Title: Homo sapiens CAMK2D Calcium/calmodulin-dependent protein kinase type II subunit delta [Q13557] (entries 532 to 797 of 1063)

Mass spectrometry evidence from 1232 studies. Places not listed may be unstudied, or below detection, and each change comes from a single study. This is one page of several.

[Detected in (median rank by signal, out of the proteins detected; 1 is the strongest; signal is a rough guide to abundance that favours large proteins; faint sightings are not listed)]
- N/TERT keratinocytes [#1900 of 4700 (1 study)]
- Expi293F cells [#1600 of 3400 (1 study)]
- CFPAC-1 cells [#1300 of 2200 (2 studies, 1100 to 1500)]
- UM-UC-3 cells [#2000 of 5200 (1 study)]
- HPDE cells [#1400 of 2500 (1 study)]
- podocytes [#1400 of 2700 (2 studies, 1400 to 1500)]
- granulosa cells [#1800 of 4000 (4 studies, 1500 to 2200)]
- T-REx-293 cells [#2300 of 7100 (2 studies, 1800 to 2900)]
- AGS cells [#2000 of 5300 (3 studies, 1900 to 2100)]
- 293T cells (Homo sapiens with Severe acute respiratory syndrome coronavirus 2) [#2500 of 7600 (1 study)]
- trophectoderm stem cells [#1500 of 3000 (1 study)]
- ACHN cells [#1700 of 3400 (1 study)]
- SNU-423 cells [#2300 of 6600 (1 study)]
- WaGa cells (Homo sapiens with Merkel cell polyomavirus) [#1800 of 4200 (1 study)]
- Flp-In 293 cells [#2500 of 7700 (1 study)]
- HEK293 cells [#2300 of 6600 (37 studies, middle half 1800 to 2500)]
- HEK293T cells [#2100 of 5500 (41 studies, middle half 1600 to 2700)]
- bile [#1300 of 2000 (2 studies)]
- OKF6/TERT1 cells [#1900 of 4100 (1 study)]
- 293T cells [#2100 of 5400 (2 studies, 1800 to 2400)]
- SK-OV-3 cells [#1900 of 4400 (4 studies, 970 to 3200)]
- MV4-11 cells [#2400 of 6700 (5 studies, 1800 to 2900)]
- Mono-Mac-6 cells [#2300 of 6000 (1 study)]
- SK-MEL-2 cells [#2400 of 6600 (1 study)]
- HMC3 cells [#2600 of 8100 (2 studies, 1300 to 4000)]
- SKOV3-IP1 cells [#2300 of 6300 (1 study)]
- urothelial cells (Homo sapiens with BK polyomavirus) [#2600 of 7500 (1 study)]
- BT12 cells [#1400 of 2400 (1 study)]
- 2102Ep cells [#1700 of 3200 (1 study)]
- low-grade serous ovarian carcinoma cell lines [#2200 of 5500 (1 study)]
- hepatocyte spheroids [#1700 of 3200 (3 studies, 1300 to 2000)]
- 92-1 cells [#1600 of 2900 (1 study)]
- T2 cells [#2100 of 4700 (1 study)]
- prostate cancer cells [#2800 of 8400 (2 studies, 1300 to 4200)]
- exocrine pancreas parenchyma [#1500 of 2500 (1 study)]
- 1BR3-hTERT cells [#2600 of 7400 (1 study)]
- RCC4 cells [#2400 of 6300 (1 study)]
- PSN1 cells [#2900 of 8900 (1 study)]
- iPSC-derived endothelial cells [#2500 of 6700 (1 study)]
- MDA-MB-468 cells [#2300 of 5600 (5 studies, 2100 to 2700)]
- urothelial cells [#2700 of 7500 (1 study)]
- RPTEC/TERT1 cells [#1800 of 3300 (2 studies, 1700 to 1800)]
- LS174T cells [#1800 of 3500 (1 study)]
- A375R cells [#2300 of 5600 (1 study)]
- SW1463 cells [#2900 of 8600 (1 study)]
- amniotic fluid cells [#1600 of 2700 (1 study)]
- DAOY cells [#2600 of 7000 (1 study)]
- MKL-1 cells (Homo sapiens with Merkel cell polyomavirus) [#2000 of 3900 (1 study)]
- MOLM-13 cells [#2700 of 7600 (2 studies, 2500 to 3000)]
- endothelial cells [#2100 of 4300 (1 study)]
- GAMG cells [#2600 of 7000 (2 studies, 2100 to 3200)]
- T47D cells [#2400 of 5800 (2 studies, 2000 to 2900)]
- placental villi (Homo sapiens with Zika virus) [#1800 of 3200 (1 study)]
- neural stem cell spheroids [#1600 of 2600 (1 study)]
- MM6 cells [#2400 of 5900 (1 study)]
- HBEC3-KT cells [#2200 of 4600 (1 study)]
- macrophages [#1900 of 3600 (2 studies, 1800 to 2000)]
- keratinocytes [#2000 of 4000 (4 studies, 1400 to 3000)]
- skull [#2100 of 4200 (2 studies, 2000 to 2200)]
- COR-L24 cells [#3000 of 8500 (1 study)]
- SW48 cells [#1900 of 3400 (1 study)]
- stem cell-derived islets [#2200 of 4700 (1 study)]
- LM2 cells [#2800 of 7400 (1 study)]
- MCF7 cells [#2600 of 6600 (15 studies, middle half 2300 to 3300)]
- blastocyst [#2500 of 5800 (1 study)]
- vertebra [#2500 of 5700 (1 study)]
- placenta barrier model [#2700 of 7000 (1 study)]
- A549-ACE2 cells [#2500 of 5700 (3 studies, 1800 to 2500)]
- A549-ACE2 cells (Homo sapiens with Severe acute respiratory syndrome coronavirus 2) [#2500 of 5700 (3 studies, 1800 to 2500)]
- dermal lymphatic endothelial cells [#2300 of 4600 (1 study)]
- HFE145 cells [#1600 of 2400 (1 study)]
- epithelial cells [#1800 of 2900 (1 study)]
- KG-1 cells [#2600 of 6000 (1 study)]
- epidermis of skin equivalent [#2000 of 3700 (1 study)]
- ERα-CALUX cells [#2300 of 4700 (1 study)]
- SK-N-BE(2) cells (Homo sapiens with Human alphaherpesvirus 3) [#2500 of 5600 (1 study)]
- PC-3 and PC-3M cells [#1700 of 2600 (1 study)]
- Caki-2 cells [#1900 of 3300 (1 study)]
- SK-HEP-1 cells [#2000 of 3600 (1 study)]
- Caki-1 cells [#1900 of 3400 (1 study)]
- HepAD38 cells [#2200 of 4400 (1 study)]
- pancreatic stellate cells [#1700 of 2600 (2 studies, 530 to 2900)]
- ECRF24 cells [#2000 of 3300 (1 study)]
- THP-1 macrophages (Homo sapiens with Vaccinia virus) [#2900 of 7200 (1 study)]
- T24 cells [#3000 of 7700 (2 studies, 2100 to 3900)]
- Ishikawa cells [#2500 of 5400 (2 studies, 1900 to 3100)]
- ventricular zone [#1700 of 2600 (1 study)]
- iPS cells [#2900 of 7100 (2 studies)]
- gingival crevicular fluid (Homo sapiens with microbial community) [#1700 of 2500 (1 study)]
- HEK293T cells (Homo sapiens with Severe acute respiratory syndrome coronavirus 2) [#2500 of 5200 (1 study)]
- SKM-1 cells [#2700 of 6000 (1 study)]
- placental villi [#2000 of 3200 (1 study)]
- pelvis [#2600 of 5400 (1 study)]
- MM.1S cells [#2700 of 5900 (7 studies, 2400 to 3900)]
- HFF cells infected with parasites (Toxoplasma gondii with Homo sapiens) [#2300 of 4000 (1 study)]
- SCC-25 cells [#2000 of 3300 (1 study)]
- OCI-AML2 cells [#2800 of 6100 (1 study)]
- Huh7 xenograft tumor (Homo sapiens with Mus musculus) [#2400 of 4400 (1 study)]
- HCT-15 cells [#2800 of 5900 (2 studies, 1500 to 4100)]
- embryoid bodies [#3100 of 7200 (1 study)]
- 143B cells [#2500 of 4500 (1 study)]
- limbal epithelial stem cells [#2300 of 4100 (1 study)]
- IMR-32 cells [#2100 of 3200 (1 study)]
- KURAMOCHI cells [#2600 of 5100 (1 study)]
- OMM2.3 cells [#2100 of 3300 (1 study)]
- ML-2 cells [#2800 of 5800 (1 study)]
- SW480 cells [#3200 of 7400 (6 studies, 1800 to 5900)]
- MDA-MB-415 cells [#2400 of 4000 (1 study)]
- H460 cells [#2100 of 3000 (1 study)]
- vertebra bone marrow [#2800 of 5400 (1 study)]
- SU.86.86 cells [#3400 of 7900 (1 study)]
- platelets [#2300 of 3500 (2 studies, 2100 to 2400)]
- NCI-H1568 cells [#3300 of 7200 (1 study)]
- OE33 cells [#2600 of 4600 (2 studies, 1900 to 3300)]
- induced pluripotent stem cells [#3400 of 7800 (10 studies, middle half 2800 to 3700)]
- OV231 cells [#3300 of 7200 (1 study)]
- mammary xenograft tumor (Homo sapiens with Mus musculus) [#3500 of 8100 (1 study)]
- trophoblast stem cells [#2800 of 5200 (2 studies, 2600 to 3100)]
- pelvis bone marrow [#2900 of 5500 (1 study)]
- KARPAS-45 cells [#2300 of 3400 (1 study)]
- RKO cells [#3100 of 5900 (7 studies, 1700 to 4300)]
- CD34+ hematopoietic stem/progenitor cells [#3400 of 7000 (1 study)]
- SK-N-BE(2)-C cells [#2800 of 4700 (1 study)]
- HaCaT cells [#3700 of 8400 (3 studies, 3100 to 4900)]
- Kasumi-1 cells [#3100 of 5900 (1 study)]
- HK-2 cells (Homo sapiens with Severe acute respiratory syndrome coronavirus 2) [#2700 of 4300 (1 study)]
- cancer cell lines [#3400 of 6900 (2 studies, 2000 to 4800)]
- embryonic stem cells [#3500 of 7200 (3 studies, 2900 to 4400)]
- rectal cancer [#2600 of 4000 (1 study)]
- OVCAR-3 cells [#3800 of 8700 (2 studies, 2500 to 5100)]
- MDA-MB-231-LM2 cells [#3100 of 5600 (1 study)]
- NB4 cells [#2600 of 3800 (1 study)]
- A673 cells [#3200 of 5900 (2 studies, 2400 to 4000)]
- BeWo b30 cells [#2600 of 4000 (1 study)]
- A2780 cells [#3600 of 7600 (2 studies, 3000 to 4300)]
- LNCaP cells [#3400 of 6600 (3 studies, 3000 to 4500)]
- peripheral blood AML blasts [#3200 of 5500 (1 study)]
- NT2-D1 cells [#3000 of 4800 (1 study)]
- naive pluripotent stem cells [#2800 of 4300 (1 study)]
- KYSE-270 cells [#3900 of 8300 (1 study)]
- blood platelets [#2800 of 4100 (1 study)]
- HaCaT cells (Homo sapiens with Human alphaherpesvirus 1) [#3600 of 6600 (1 study)]
- KCNR cells [#4100 of 8700 (1 study)]
- MCF7 and T47D cells [#3800 of 7400 (1 study)]
- H9 embryonic stem cells [#3000 of 4600 (1 study)]
- stem cell-derived cerebral organoids [#3300 of 5600 (1 study)]
- A1847 cells [#3000 of 4400 (1 study)]
- peripheral blood leukemia cells [#3400 of 5600 (3 studies, 3100 to 3700)]
- BLM cells [#4000 of 7700 (1 study)]
- OVCAR-8 cells [#3600 of 6000 (1 study)]
- HUVEC-CS cells [#3500 of 5900 (1 study)]
- LM3 cells [#3300 of 5300 (1 study)]
- K562 cells [#4000 of 7700 (2 studies, 3800 to 4300)]
- CaOV3 cells [#3300 of 5000 (1 study)]
- MIA PaCa-2 cells [#3800 of 6800 (3 studies, 3000 to 4800)]
- NCI-H292 cells [#3600 of 6000 (1 study)]
- Jurkat cells [#4100 of 7500 (7 studies, 2800 to 5100)]
- SEM cells [#4300 of 8100 (1 study)]
- cultured cancer cells [#4300 of 8300 (1 study)]
- EGI-1 cells [#3700 of 5800 (1 study)]
- bladder cancer cell lines [#3400 of 4900 (1 study)]
- mobilized peripheral blood CD34+ cells [#4400 of 8300 (1 study)]
- HT-1080 cells [#4000 of 6600 (2 studies, 2700 to 5300)]
- cervical squamous cell carcinoma cells [#4000 of 6300 (1 study)]
- OV81.2 cells [#4300 of 7200 (1 study)]
- leukemic stem/progenitor cells [#4500 of 7800 (1 study)]
- hippocampal graft (Homo sapiens with Mus musculus) [#4500 of 7600 (1 study)]
- LS1034 cells [#4700 of 7900 (1 study)]
- SNU-C5 cells (Homo sapiens with Escherichia coli) [#5100 of 9100 (1 study)]
- SNU-C5 cells [#4800 of 8000 (1 study)]
- ovarian clear cell carcinoma cells [#4200 of 6100 (1 study)]
- A431 cells [#5200 of 8000 (2 studies, 4900 to 5500)]
- T-ALL cells [#5100 of 7500 (1 study)]
- Flp-In T-REx 293 cells [#5400 of 8300 (1 study)]
- MAST109 cells [#5600 of 8700 (1 study)]
- Mast97 cells [#5600 of 8700 (1 study)]

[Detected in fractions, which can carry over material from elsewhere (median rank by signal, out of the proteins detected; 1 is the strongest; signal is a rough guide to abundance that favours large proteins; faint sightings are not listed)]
- angular gyrus, sarkosyl-insoluble fraction [#29 of 7500 (1 study)]
- IMR-90 cells, insoluble fraction [#78 of 7300 (1 study)]
- frontal cortex, sarkosyl-insoluble fraction [#49 of 2100 (1 study)]
- brain, sarkosyl-insoluble fraction [#73 of 2500 (1 study)]
- frontal cortex, extracellular matrix [#48 of 900 (1 study)]
- cerebral cortex, insoluble fraction [#61 of 1200 (1 study)]
- subventricular zone, extracellular matrix [#59 of 700 (1 study)]
- fetal cortex cerebroids, insoluble extracellular matrix fraction [#160 of 2500 (1 study)]
- engineered vascular tissue, ECM-enriched extract (guanidine) [#310 of 7800 (1 study)]
- lung fibroblasts, extracellular matrix [#110 of 850 (1 study)]
- cerebral cortex, sarkosyl-insoluble fraction [#190 of 1800 (1 study)]
- iPSC-derived astrocytes, extracellular vesicles (Homo sapiens with JC polyomavirus) [#350 of 3600 (1 study)]
- fibroblasts, organelles [#500 of 6700 (1 study)]
- engineered vascular tissue, soluble extract [#580 of 8100 (1 study)]
- cancer-associated myofibroblasts, culture medium [#210 of 1000 (1 study)]
- iPSC-derived astrocytes, extracellular vesicles [#390 of 3600 (1 study)]
- hippocampus, extracellular matrix [#150 of 500 (1 study)]
- fibroblasts, organelles (Homo sapiens with Murine respirovirus) [#550 of 6700 (1 study)]
- breast fibroblasts, extracellular vesicles [#230 of 1100 (1 study)]
- cerebral cortex, synaptoneurosomes [#500 of 5400 (1 study)]
- SK-N-AS cells, plasma membrane [#460 of 4400 (1 study)]
- virions (Human betaherpesvirus 5 with Homo sapiens) [#340 of 2300 (2 studies, 260 to 420)]
- SU-DHL-5 cells, chromatin [#430 of 3400 (1 study)]
- virions (Zaire ebolavirus with Homo sapiens) [#430 of 3300 (1 study)]
- brain, extracellular matrix [#260 of 1200 (1 study)]
- vascular smooth muscle cells, extracellular vesicles [#480 of 3900 (1 study)]
- seminal plasma, extracellular vesicles [#370 of 2200 (1 study)]
- BLaER1 cells, chromatin [#550 of 4800 (1 study)]
- fibroblasts, mitochondria-enriched membranes [#470 of 3100 (1 study)]
- fetal cortex cerebroids, soluble ECM fraction [#450 of 2800 (1 study)]
- HCT116 cells, mitochondria [#460 of 2700 (1 study)]
- H1299 cells, nuclear inclusions [#520 of 3300 (1 study)]
- ASC52telo cells, extracellular vesicles [#560 of 3700 (1 study)]
- brain, extracellular vesicles [#470 of 2400 (2 studies, 200 to 730)]
- cerebral cortex, microvessels [#750 of 6100 (1 study)]
- HCT116 cells, nucleus [#590 of 3700 (2 studies, 500 to 680)]
- KOPN-8 cells, cell surface [#460 of 2100 (1 study)]
- angular gyrus, Sarkosyl-soluble fraction [#670 of 4000 (1 study)]
- RS4;11 cells, cell surface [#560 of 2600 (1 study)]
- HEK293T cells, microsomes [#880 of 6400 (1 study)]
- HCT116 cells, membranes [#710 of 3800 (1 study)]
- MDA-MB-231 cells, extracellular vesicles [#510 of 1900 (1 study)]
- RPE1 cells, DNA-protein cross-links [#560 of 2200 (1 study)]
- aorta, anion exchange late peak [#500 of 1700 (1 study)]
- NCI-H358 tumoroids, extracellular matrix extract [#630 of 2500 (1 study)]
- iPSC-derived cardiac fibroblast matrix, decellularized extracellular matrix [#950 of 5700 (1 study)]
- breast adipose tissue, extracellular vesicles [#600 of 2300 (1 study)]
- iPSC-derived astrocytes, culture medium [#710 of 3100 (1 study)]
- brain white matter, myelin [#870 of 4600 (1 study)]
- IMR-90 cells, soluble fraction [#1100 of 7100 (1 study)]
- fibroblasts, cytosol (Homo sapiens with Murine respirovirus) [#1000 of 5900 (1 study)]
- foreskin fibroblasts, cytoplasm [#1000 of 5900 (1 study)]
- NGP cells, plasma membrane [#1000 of 5500 (1 study)]
- fibroblasts, nucleus [#1100 of 6600 (1 study)]
- HCT116 cells, cytoplasm [#830 of 3200 (1 study)]
- amniotic fluid, extracellular vesicles [#930 of 4100 (2 studies, 920 to 940)]
- NCI-H358 cells in decellularized lung scaffold, extracellular matrix extract (Homo sapiens with Rattus norvegicus) [#800 of 3000 (1 study)]
- Caco-2 cells, membranes [#760 of 2600 (1 study)]
- fibroblasts, cytosol [#1200 of 6100 (1 study)]
- fetal cortex cerebroids, cellular CHAPS-soluble fraction [#790 of 2700 (1 study)]
- fibroblasts, nucleus (Homo sapiens with Murine respirovirus) [#1300 of 6600 (1 study)]
- KE-37 cells, centrosomes [#870 of 3000 (1 study)]
- glioblastoma cells, mitochondria-associated membranes [#1400 of 7500 (1 study)]
- BEAS-2B cells, nucleus [#980 of 3600 (1 study)]
- kidney organoids, extracellular matrix [#970 of 3500 (1 study)]
- HEK293F cells, cytoplasm [#1300 of 5700 (1 study)]
- liver, low-speed pellet [#1000 of 3600 (1 study)]
- AMO-1 cells, cell surface [#1000 of 3400 (1 study)]
- NLF cells, plasma membrane [#1200 of 4300 (1 study)]
- SK-N-BE(2)-C cells, plasma membrane [#1300 of 4900 (1 study)]
- HEK293T cells, extracellular vesicles [#1200 of 4200 (1 study)]
- RPE1 cells, chromatin [#1300 of 4600 (1 study)]
- rhabdomyosarcoma cells, membranes [#1300 of 4500 (1 study)]
- neuroblastoma xenograft, plasma membrane [#1300 of 4200 (1 study)]
- spinal cord, synaptoneurosomes [#1500 of 5500 (1 study)]
- A549 cells, late endosomes (Homo sapiens with Influenza A virus) [#1800 of 7200 (1 study)]
- A549 cells, early endosomes (Homo sapiens with Influenza A virus) [#2200 of 7400 (1 study)]

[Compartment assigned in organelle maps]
- cytoplasm (UniProt gives cell membrane and sarcolemma) [MRC-5 cells, fibroblasts]
- cytosol (UniProt gives cell membrane and sarcolemma) [NCI-H2009 cells, NCI-H727 cells, HFFF2 cells, SGBS preadipocytes]

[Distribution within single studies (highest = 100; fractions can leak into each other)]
- BT-549 cells 100, HCC1569 cells 91, HCC70 cells 59, LCC2 cells 40, down to MCF7 cells 29
- CAL-51 cells 100, HCC1419 cells 49, HCC1143 cells 44, MDA-MB-157 cells 40, down to T47D cells 13
- BT-549 cells 100, HCC2157 cells 69, MDA-MB-453 cells 64, MDA-MB-231 cells 50, down to HCC1599 cells 23
- cortical neurons 100, neural progenitor cells 56, induced pluripotent stem cells 3
- hepatic stellate cells 100, hepatocytes 55, Kupffer cells 38, liver sinusoidal endothelial cells 24
- foreskin fibroblasts 100, embryoid bodies 29, induced pluripotent stem cells 11
- HT-29 cells 100, RKO cells 19, induced pluripotent stem cells 11
- foreskin fibroblasts 100, embryoid bodies 39, embryonic stem cells 18
- foreskin fibroblasts 100, embryoid bodies 42, embryonic stem cells 23
- RS4;11 cells cell surface 100, KOPN-8 cells cell surface 97, BEL-1 cells cell surface 52, SEM cells cell surface 32, down to EBV B lymphoblastoid cells cell surface 4
- RS4;11 cells 100, OCI-AML3 cells 76, SIG-M5 cells 73, SD-1 cells 30, down to SET-2 cells 1